## Phosphorylation sites in human RC-K8 B cell lymphoma clones with ZNF217 knockout versus wild-type clones

ZNF217 is a zinc finger protein that is often mutated in primary mediastinal B cell lymphoma. It works with a chromatin-silencing complex that contains LSD1, CoREST and HDACs, which controls histone H3K4 methylation and H3K27 acetylation. Single-cell clones of the aggressive B cell lymphoma line RC-K8 were made by CRISPR editing of ZNF217, and clones carrying truncating or loss-of-function edits were compared with clones from the same procedure that kept the wild-type gene. Phosphopeptides were labelled with isobaric tags and enriched on iron affinity material before measurement.

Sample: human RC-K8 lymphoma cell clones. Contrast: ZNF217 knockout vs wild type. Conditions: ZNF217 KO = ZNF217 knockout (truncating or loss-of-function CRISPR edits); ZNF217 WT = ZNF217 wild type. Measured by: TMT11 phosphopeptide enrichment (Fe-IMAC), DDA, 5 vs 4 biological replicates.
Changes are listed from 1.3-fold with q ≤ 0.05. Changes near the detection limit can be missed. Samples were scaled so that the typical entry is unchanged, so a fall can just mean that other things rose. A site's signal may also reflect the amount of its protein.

Of 18610 phosphorylation sites tested, 130 were higher and 63 lower in “ZNF217 KO” than in “ZNF217 WT”.

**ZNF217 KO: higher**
Gene,Residue,Protein id,Protein name,Fold change,Consistent replicates,q
SP140,S352,Q13342,Nuclear body protein SP140,5.7×,5/5,0.02
PRKCA,S226,P17252,Protein kinase C alpha type,5.5×,5/5,0.02
MYO3B,S1162,Q8WXR4,Myosin-IIIb,5.1×,5/5,0.03
SP140,S277,Q13342,Nuclear body protein SP140,4.7×,5/5,0.02
CD86,S292,P42081,T-lymphocyte activation antigen CD86,4.4×,5/5,0.02
ROBO1,S1055,Q9Y6N7,Roundabout homolog 1,4.3×,5/5,0.02
SP140,S291,Q13342,Nuclear body protein SP140,4.1×,5/5,0.02
COBLL1,S226,Q53SF7,Cordon-bleu protein-like 1,4×,5/5,0.03
CAMK4,S189,Q16566,Calcium/calmodulin-dependent protein kinase type IV,3.9×,5/5,0.05
CHEK2,S260,O96017,Serine/threonine-protein kinase Chk2,3.6×,5/5,0.05
BRSK1,S563,Q8TDC3,Serine/threonine-protein kinase BRSK1,3.4×,5/5,0.02
RASAL2,S928,Q9UJF2,Ras GTPase-activating protein nGAP,3.4×,5/5,0.02
CCDC88B,S1370,A6NC98,Coiled-coil domain-containing protein 88B,3.4×,5/5,0.02
PAG1,S229,Q9NWQ8,Phosphoprotein associated with glycosphingolipid-enriched microdomains 1,3.4×,5/5,0.02
MYO3B,S1312,Q8WXR4,Myosin-IIIb,3.3×,5/5,0.03
FAM171B,S436,Q6P995,Protein FAM171B,3.3×,5/5,0.03
PAG1,S298,Q9NWQ8,Phosphoprotein associated with glycosphingolipid-enriched microdomains 1,3.3×,5/5,0.02
PAG1,S288,Q9NWQ8,Phosphoprotein associated with glycosphingolipid-enriched microdomains 1,3.3×,5/5,0.02
DENND2B,S368,P78524,DENN domain-containing protein 2B,3.2×,5/5,0.01
FRY,S1940,Q5TBA9,Protein furry homolog,3.1×,5/5,0.02
LYSMD2,S24,Q8IV50,LysM and putative peptidoglycan-binding domain-containing protein 2,3.1×,5/5,0.02
SP140,S474,Q13342,Nuclear body protein SP140,3×,5/5,0.01
PAG1,S171,Q9NWQ8,Phosphoprotein associated with glycosphingolipid-enriched microdomains 1,3×,5/5,0.02
SP140,S196,Q13342,Nuclear body protein SP140,2.9×,5/5,0.02
COBLL1,T269,Q53SF7,Cordon-bleu protein-like 1,2.9×,5/5,0.02
LSR,S464,Q86X29,Lipolysis-stimulated lipoprotein receptor,2.9×,5/5,0.01
WIPF1,S234,O43516,WAS/WASL-interacting protein family member 1,2.9×,5/5,0.02
STK10,S417,O94804,Serine/threonine-protein kinase 10,2.8×,5/5,0.02
COBLL1,S356,Q53SF7,Cordon-bleu protein-like 1,2.8×,5/5,0.02
SPATA18,S276,Q8TC71,Mitochondria-eating protein,2.8×,5/5,0.05
ABL1,S683,P00519,Tyrosine-protein kinase ABL1,2.8×,5/5,0.02
ZDHHC5,T436,Q9C0B5,Palmitoyltransferase ZDHHC5,2.8×,5/5,0.02
EPB41L4A,S402,Q9HCS5,Band 4.1-like protein 4A,2.7×,5/5,0.02
ITSN2,S220,A0A087WVF7,Intersectin-2,2.6×,5/5,0.03
MARK2,S456,Q7KZI7,Serine/threonine-protein kinase MARK2,2.5×,5/5,0.02
BAIAP2L1,T257,Q9UHR4,BAR/IMD domain-containing adapter protein 2-like 1,2.5×,5/5,0.03
SP140,S467,Q13342,Nuclear body protein SP140,2.5×,5/5,0.02
PPM1H,T113,Q9ULR3,Protein phosphatase 1H,2.5×,5/5,0.02
PRAG1,S877,Q86YV5,Inactive tyrosine-protein kinase PRAG1,2.5×,5/5,0.02
COBLL1,S441,Q53SF7,Cordon-bleu protein-like 1,2.5×,5/5,0.01
COBLL1,T1072,Q53SF7,Cordon-bleu protein-like 1,2.4×,5/5,0.03
MAP3K1,S266,Q13233,Mitogen-activated protein kinase kinase kinase 1,2.4×,5/5,0.03
COBLL1,S483,Q53SF7,Cordon-bleu protein-like 1,2.4×,5/5,0.007
FRY,S2808,Q5TBA9,Protein furry homolog,2.4×,5/5,0.03
USP6NL,S716,Q92738,USP6 N-terminal-like protein,2.4×,5/5,0.02
CAV1,S37,Q03135,Caveolin-1,2.3×,5/5,0.05
CSNK1G1,S361,Q9HCP0,Casein kinase I isoform gamma-1,2.3×,5/5,0.02
GAB2,S368,Q9UQC2,GRB2-associated-binding protein 2,2.3×,5/5,0.03
BAZ2B,S1541,Q9UIF8,Bromodomain adjacent to zinc finger domain protein 2B,2.3×,5/5,0.02
TESK2,S369,Q96S53,Dual specificity testis-specific protein kinase 2,2.3×,5/5,0.03
CUL9,S605,Q8IWT3,Cullin-9,2.3×,5/5,0.02
MAPKBP1,S819,O60336,Mitogen-activated protein kinase-binding protein 1,2.3×,5/5,0.03
AGFG1,S181,P52594,Arf-GAP domain and FG repeat-containing protein 1,2.3×,5/5,0.03
FAM83H,S1068,Q6ZRV2,Protein FAM83H,2.3×,5/5,0.02
TNIK,S548,Q9UKE5,TRAF2 and NCK-interacting protein kinase,2.3×,5/5,0.03
BAIAP2L1,S261,Q9UHR4,BAR/IMD domain-containing adapter protein 2-like 1,2.2×,5/5,0.02
FAM65B,S50,A0A2R8YEE0,Protein FAM65B,2.2×,5/5,0.02
CRTC3,S62,Q6UUV7,CREB-regulated transcription coactivator 3,2.2×,5/5,0.02
PAG1,S354,Q9NWQ8,Phosphoprotein associated with glycosphingolipid-enriched microdomains 1,2.2×,5/5,0.04
THEMIS,S611,Q8N1K5,Protein THEMIS,2.2×,5/5,0.02
RIPK2,S363,O43353,Receptor-interacting serine/threonine-protein kinase 2,2.2×,5/5,0.05
TANC1,S1503,Q9C0D5,Protein TANC1,2.2×,5/5,0.02
ITPKB,T33,P27987,Inositol-trisphosphate 3-kinase B,2.2×,5/5,0.04
PEAK1,S1036,Q9H792,Inactive tyrosine-protein kinase PEAK1,2.2×,5/5,0.02
EPB41L4A,S389,Q9HCS5,Band 4.1-like protein 4A,2.1×,5/5,0.02
AP3D1,S685,O14617,AP-3 complex subunit delta-1,2.1×,5/5,0.04
SMAP1,S152,Q8IYB5,Stromal membrane-associated protein 1,2.1×,5/5,0.03
TANK,S129,Q92844,TRAF family member-associated NF-kappa-B activator,2.1×,5/5,0.02
FMNL1,S184,O95466,Formin-like protein 1,2.1×,5/5,0.03
COBLL1,S333,Q53SF7,Cordon-bleu protein-like 1,2.1×,5/5,0.02
AP3D1,S686,O14617,AP-3 complex subunit delta-1,2.1×,5/5,0.05
ITSN2,S120,A0A087WVF7,Intersectin-2,2.1×,5/5,0.03
STX17,S289,P56962,Syntaxin-17,2.1×,5/5,0.02
EHD4,S482,Q9H223,EH domain-containing protein 4,2.1×,5/5,0.03
CRTC3,S370,Q6UUV7,CREB-regulated transcription coactivator 3,2.1×,5/5,0.03
BAZ2B,T2014,Q9UIF8,Bromodomain adjacent to zinc finger domain protein 2B,2.1×,5/5,0.02
RAB27A,S206,P51159,Ras-related protein Rab-27A,2.1×,5/5,0.02
BAIAP2L1,T334,Q9UHR4,BAR/IMD domain-containing adapter protein 2-like 1,2.1×,5/5,0.02
DENND4C,S1296,Q5VZ89,DENN domain-containing protein 4C,2.1×,5/5,0.03
PRAG1,S889,Q86YV5,Inactive tyrosine-protein kinase PRAG1,2.1×,5/5,0.02
COBLL1,S305,Q53SF7,Cordon-bleu protein-like 1,2×,5/5,0.02
MFSD6,T10,Q6ZSS7,Major facilitator superfamily domain-containing protein 6,2×,5/5,0.04
PRAG1,S907,Q86YV5,Inactive tyrosine-protein kinase PRAG1,2×,5/5,0.01
ARHGAP15,S43,Q53QZ3,Rho GTPase-activating protein 15,2×,5/5,0.02
MARK3,S492,A0A0A0MSZ1,MAP/microtubule affinity-regulating kinase 3,1.9×,5/5,0.04
ARAF,S257,P10398,Serine/threonine-protein kinase A-Raf,1.9×,5/5,0.02
PLCL2,S17,Q9UPR0,Inactive phospholipase C-like protein 2,1.9×,5/5,0.02
FAM117A,S213,Q9C073,Protein FAM117A,1.9×,5/5,0.02
TAOK1,S965,Q7L7X3,Serine/threonine-protein kinase TAO1,1.9×,5/5,0.05
SLC18B1,S438,Q6NT16,MFS-type transporter SLC18B1,1.9×,5/5,0.05
BAZ2B,S1680,Q9UIF8,Bromodomain adjacent to zinc finger domain protein 2B,1.9×,5/5,0.02
DENND4A,S731,Q7Z401,C-myc promoter-binding protein,1.9×,5/5,0.03
ARHGAP17,T164,Q68EM7,Rho GTPase-activating protein 17,1.9×,5/5,0.05
ARAF,S157,P10398,Serine/threonine-protein kinase A-Raf,1.9×,5/5,0.03
OSBPL3,S34,Q9H4L5,Oxysterol-binding protein-related protein 3,1.9×,5/5,0.04
FRY,S1936,Q5TBA9,Protein furry homolog,1.9×,5/5,0.04
LMTK2,S1450,Q8IWU2,Serine/threonine-protein kinase LMTK2,1.9×,5/5,0.02
ATP2B1,S1155,P20020,Plasma membrane calcium-transporting ATPase 1,1.9×,5/5,0.02
BBX,S649,Q8WY36,HMG box transcription factor BBX,1.9×,5/5,0.05
TANC1,S1687,Q9C0D5,Protein TANC1,1.9×,5/5,0.03
CUL9,T591,Q8IWT3,Cullin-9,1.9×,5/5,0.03
STUB1,S25,Q9UNE7,E3 ubiquitin-protein ligase CHIP,1.9×,5/5,0.05
FAM169A,S398,Q9Y6X4,Soluble lamin-associated protein of 75 kDa,1.9×,5/5,0.05
BBX,S704,Q8WY36,HMG box transcription factor BBX,1.8×,5/5,0.02
ZFP36,S192,M0QY76,Tristetraprolin,1.8×,5/5,0.03
ARHGAP24,S415,Q8N264,Rho GTPase-activating protein 24,1.8×,5/5,0.02
VCPIP1,S768,Q96JH7,Deubiquitinating protein VCPIP1,1.8×,5/5,0.04
PPM1H,S123,Q9ULR3,Protein phosphatase 1H,1.8×,5/5,0.05
TDRD7,S859,Q8NHU6,Tudor domain-containing protein 7,1.8×,5/5,0.05
STK11IP,S599,Q8N1F8,Serine/threonine-protein kinase 11-interacting protein,1.8×,5/5,0.05
SLC12A6,S1032,Q9UHW9,Solute carrier family 12 member 6,1.8×,5/5,0.03
COBLL1,S947,Q53SF7,Cordon-bleu protein-like 1,1.8×,5/5,0.02
PSD4,S413,Q8NDX1,PH and SEC7 domain-containing protein 4,1.8×,5/5,0.05
FNBP1,S359,Q96RU3,Formin-binding protein 1,1.7×,5/5,0.04
ALS2,S466,Q96Q42,Alsin,1.7×,5/5,0.04
TMCC1,S414,O94876,Transmembrane and coiled-coil domains protein 1,1.7×,5/5,0.04
COBLL1,S351,Q53SF7,Cordon-bleu protein-like 1,1.7×,5/5,0.05
SNX29,S810,Q8TEQ0,Sorting nexin-29,1.7×,5/5,0.04
PPM1H,S124,Q9ULR3,Protein phosphatase 1H,1.7×,5/5,0.03
MYEF2,S431,Q9P2K5,Myelin expression factor 2,1.7×,5/5,0.05
PRAG1,S285,Q86YV5,Inactive tyrosine-protein kinase PRAG1,1.7×,5/5,0.04
DGKQ,S17,P52824,Diacylglycerol kinase theta,1.7×,5/5,0.04
INADL,S645,A0A2R8Y549,InaD-like protein,1.6×,5/5,0.03
COBLL1,S467,Q53SF7,Cordon-bleu protein-like 1,1.6×,5/5,0.04
TBC1D10B,T148,Q4KMP7,TBC1 domain family member 10B,1.6×,5/5,0.05
CCNYL1,S344,Q8N7R7,Cyclin-Y-like protein 1,1.6×,5/5,0.03
BAZ2B,S1618,Q9UIF8,Bromodomain adjacent to zinc finger domain protein 2B,1.6×,5/5,0.05
CIR1,S202,Q86X95,Corepressor interacting with RBPJ 1,1.6×,5/5,0.05
NIBAN1,S641,Q9BZQ8,Protein Niban 1,1.6×,5/5,0.04
TP53BP1,T1056,Q12888,TP53-binding protein 1,1.5×,5/5,0.05

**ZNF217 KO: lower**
Gene,Residue,Accession,Name,Fold change,Consistent replicates,q
IQGAP2,S16,Q13576,Ras GTPase-activating-like protein IQGAP2,7×,5/5,0.003
ZNF217,S405,ZNF217_F6mut3_c4_del,Zinc finger protein 217,3.7×,5/5,0.02
LSM14B,S233,Q9BX40,Protein LSM14 homolog B,3.5×,5/5,0.03
BHLHA15,S72,Q7RTS1,Class A basic helix-loop-helix protein 15,3.4×,5/5,0.04
GKAP1,S360,Q5VSY0,G kinase-anchoring protein 1,3.2×,5/5,0.02
TCF7,S40,P36402,Transcription factor 7,3.2×,5/5,0.03
ESCO2,S223,Q56NI9,N-acetyltransferase ESCO2,3.2×,5/5,0.02
KANK2,S540,Q63ZY3,KN motif and ankyrin repeat domain-containing protein 2,3.1×,5/5,0.03
ATP6V1G1,S68,O75348,V-type proton ATPase subunit G 1,3.1×,5/5,0.03
CBFA2T3,S65,O75081,Protein CBFA2T3,3×,5/5,0.02
MAN1A1,S31,P33908,"Mannosyl-oligosaccharide 1,2-alpha-mannosidase IA",3×,5/5,0.04
CHMP7,S417,Q8WUX9,Charged multivesicular body protein 7,3×,5/5,0.007
TEDC1,S403,Q86SX3,Tubulin epsilon and delta complex protein 1,3×,5/5,0.04
ADNP,S98,Q9H2P0,Activity-dependent neuroprotector homeobox protein,2.9×,5/5,0.03
CDCA2,S936,Q69YH5,Cell division cycle-associated protein 2,2.8×,5/5,0.003
ZNF217,S846,ZNF217_F6mut3_c4_del,Zinc finger protein 217,2.8×,5/5,0.03
TSHZ1,S671,Q6ZSZ6,Teashirt homolog 1,2.8×,5/5,0.04
TOP2A,S1469,P11388,DNA topoisomerase 2-alpha,2.8×,5/5,0.04
ZNF217,S793,ZNF217_F6mut3_c4_del,Zinc finger protein 217,2.7×,5/5,0.03
ZMYM2,S305,Q9UBW7,Zinc finger MYM-type protein 2,2.6×,5/5,0.04
COPS3,S423,Q9UNS2,COP9 signalosome complex subunit 3,2.6×,5/5,0.02
CABLES1,S373,Q8TDN4,CDK5 and ABL1 enzyme substrate 1,2.5×,5/5,0.03
PPFIA3,S207,O75145,Liprin-alpha-3,2.5×,5/5,0.04
HMBOX1,S170,Q6NT76,Homeobox-containing protein 1,2.5×,5/5,0.03
SH3RF1,S532,Q7Z6J0,E3 ubiquitin-protein ligase SH3RF1,2.4×,5/5,0.03
CDCA2,S1000,Q69YH5,Cell division cycle-associated protein 2,2.4×,5/5,0.02
EPB41,S188,P11171,Protein 4.1,2.4×,5/5,0.02
BLM,S328,P54132,Bloom syndrome protein,2.4×,5/5,0.05
ZNF814,S87,A0A087WWD1,Putative uncharacterized zinc finger protein 814,2.4×,5/5,0.04
VCP,T509,P55072,Transitional endoplasmic reticulum ATPase,2.3×,5/5,0.04
USP36,S75,Q9P275,Ubiquitin carboxyl-terminal hydrolase 36,2.3×,5/5,0.04
CIT,S480,O14578,Citron Rho-interacting kinase,2.2×,5/5,0.03
MED14,S617,O60244,Mediator of RNA polymerase II transcription subunit 14,2.2×,5/5,0.04
CSDE1,S514,O75534,Cold shock domain-containing protein E1,2.2×,5/5,0.02
HSPA9,S627,P38646,"Stress-70 protein, mitochondrial",2.2×,5/5,0.02
ZNF431,S440,Q8TF32,Zinc finger protein 431,2.2×,5/5,0.02
SREBF2,S117,Q12772,Sterol regulatory element-binding protein 2,2.2×,5/5,0.04
PSIP1,S347,O75475,PC4 and SFRS1-interacting protein,2.2×,5/5,0.04
TCF20,S1792,Q9UGU0,Transcription factor 20,2.1×,5/5,0.03
TOP2A,S1247,P11388,DNA topoisomerase 2-alpha,2.1×,5/5,0.04
INCENP,S306,Q9NQS7,Inner centromere protein,2.1×,5/5,0.03
TEX2,S166,Q8IWB9,Testis-expressed protein 2,2.1×,5/5,0.04
FBXW11,S65,Q9UKB1,F-box/WD repeat-containing protein 11,2.1×,5/5,0.03
RTEL1-TNFRSF6B,S847,F6WH68,Regulator of telomere elongation helicase 1,2×,5/5,0.03
CDCA2,S726,Q69YH5,Cell division cycle-associated protein 2,2×,5/5,0.03
LMF2,S670,Q9BU23,Lipase maturation factor 2,2×,5/5,0.04
UNG,T60,P13051,Uracil-DNA glycosylase,2×,5/5,0.05
AKAP1,S444,Q92667,"A-kinase anchor protein 1, mitochondrial",2×,5/5,0.05
PDE8A,S359,O60658,"High affinity cAMP-specific and IBMX-insensitive 3',5'-cyclic phosphodiesterase 8A",2×,5/5,0.04
RTEL1-TNFRSF6B,S779,F6WH68,Regulator of telomere elongation helicase 1,2×,5/5,0.04
CDCA2,S999,Q69YH5,Cell division cycle-associated protein 2,1.9×,5/5,0.04
ESYT2,S691,A0FGR8,Extended synaptotagmin-2,1.9×,5/5,0.04
ZNF696,S176,Q9H7X3,Zinc finger protein 696,1.9×,5/5,0.05
ZNF217,S568,ZNF217_F6mut3_c4_del,Zinc finger protein 217,1.9×,5/5,0.04
PPFIA1,S242,Q13136,Liprin-alpha-1,1.9×,5/5,0.03
SUFU,S301,Q9UMX1,Suppressor of fused homolog,1.8×,5/5,0.05
FBRS,S281,Q9HAH7,Probable fibrosin-1,1.8×,5/5,0.03
EIF4ENIF1,S564,Q9NRA8,Eukaryotic translation initiation factor 4E transporter,1.8×,5/5,0.04
WRN,S1400,Q14191,Bifunctional 3'-5' exonuclease/ATP-dependent helicase WRN,1.8×,5/5,0.02
MIS18BP1,S914,Q6P0N0,Mis18-binding protein 1,1.7×,5/5,0.05
INTS9,S572,Q9NV88,Integrator complex subunit 9,1.6×,5/5,0.05
LIN54,S635,Q6MZP7,Protein lin-54 homolog,1.5×,5/5,0.04
REXO4,S15,Q9GZR2,RNA exonuclease 4,1.5×,5/5,0.05

The most increased sites cluster on proteins of immune signalling and activation: several sites on SP140, an interferon-inducible nuclear body protein, and sites on the co-stimulatory molecule CD86, the raft adaptor PAG1 and WIPF1. ZNF217's own phosphosites fall, which fits the knockout, and so do sites on mitotic and chromatin proteins such as TOP2A, CDCA2, ESCO2 and BLM. These site values are not corrected for protein amount, so some changes may reflect altered protein levels rather than altered phosphorylation, and each clone may also carry its own clonal differences.